**RPN2, Dolichyl-diphosphooligosaccharide--protein glycosyltransferase subunit 2 in Oryctolagus cuniculus**

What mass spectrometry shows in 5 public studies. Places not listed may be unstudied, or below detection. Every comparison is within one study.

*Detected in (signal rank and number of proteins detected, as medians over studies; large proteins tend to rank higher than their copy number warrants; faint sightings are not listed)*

  liver; #190 of 800 (3 studies, 160 to 420)
  liver (Oryctolagus cuniculus with Rabbit haemorrhagic disease virus); #440 of 1200 (1 study)
  heart left ventricle; #900 of 4300 (1 study)

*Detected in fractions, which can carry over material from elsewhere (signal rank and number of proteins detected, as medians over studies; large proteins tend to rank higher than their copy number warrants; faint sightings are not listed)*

  sperm, membranes; #190 of 680 (1 study)